PF3D7_0908000, Plasma membrane protein 1, putative in Plasmodium falciparum [C0H524]

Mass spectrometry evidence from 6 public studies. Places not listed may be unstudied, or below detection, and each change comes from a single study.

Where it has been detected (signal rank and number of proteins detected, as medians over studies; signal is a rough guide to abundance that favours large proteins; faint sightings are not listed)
  gametocytes  no. 1200 of 4300 (1 study)
  cultured cells  no. 1100 of 3800 (2 studies, 800 to 1500)
  stage V gametocytes  no. 1000 of 2300 (1 study)
  cultured cells (Plasmodium falciparum with Homo sapiens)  no. 1400 of 2500 (1 study)
  asexual blood stage (Plasmodium falciparum with Homo sapiens)  no. 3100 of 5900 (1 study)

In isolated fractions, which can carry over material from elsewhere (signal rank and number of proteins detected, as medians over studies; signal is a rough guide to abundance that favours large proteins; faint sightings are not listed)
  gametocytes, 35-45% sucrose fraction  no. 480 of 1700 (1 study)
  gametocytes, 45-60% sucrose fraction  no. 490 of 1700 (1 study)

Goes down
  GD1 knockout vs wild type, day 5, in Plasmodium falciparum gametocytes in cultured human red blood cells: 1.7-fold (n=5)